## Arabidopsis thaliana SERGT1, Peptidyl serine alpha-galactosyltransferase

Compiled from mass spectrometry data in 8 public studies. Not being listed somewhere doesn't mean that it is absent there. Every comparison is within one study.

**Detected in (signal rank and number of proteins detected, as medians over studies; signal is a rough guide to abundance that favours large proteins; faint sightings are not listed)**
* root — no. 1400 of 7100 (4 studies, 650 to 1900)
* seed — no. 2200 of 7800 (1 study)

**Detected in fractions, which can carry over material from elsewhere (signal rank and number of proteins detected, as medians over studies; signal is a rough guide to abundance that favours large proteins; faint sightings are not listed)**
* root, plasma membrane — no. 600 of 4800 (1 study)
* seed, monosomes — no. 760 of 6300 (1 study)
* seed, polysomes — no. 1000 of 5300 (1 study)

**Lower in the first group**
* imbibed (48 h) vs after-ripened seeds, monosomal fraction, in seeds of Arabidopsis thaliana accession Col-0: 6.2x (n=3)
* imbibed (48 h) vs after-ripened seeds, monosomal fraction, in seeds of Arabidopsis thaliana accession Cvi-0: 7.1x (n=3)
* Cvi-0 vs Col-0, imbibed seeds, polysomal fraction, in seeds of Arabidopsis thaliana accession Cvi-0 vs seeds of Arabidopsis thaliana accession Col-0: 3.1x (n=3)

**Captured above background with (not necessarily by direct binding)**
* YFP-RH3 pull-down vs untransformed control, Pst DC3000 hrcC- inoculated, in anti-GFP pull-downs from leaves of adult Arabidopsis thaliana plants inoculated with Pseudomonas syringae pv. tomato DC3000 hrcC-: quantified only in RH3 hrcC- (n=3)
* YFP-RH3 pull-down vs untransformed control, Pst DC3000 (HopZ1a) inoculated, in anti-GFP pull-downs from leaves of adult Arabidopsis thaliana plants inoculated with Pseudomonas syringae pv. tomato DC3000 (HopZ1a): quantified only in RH3 HopZ1a (n=3)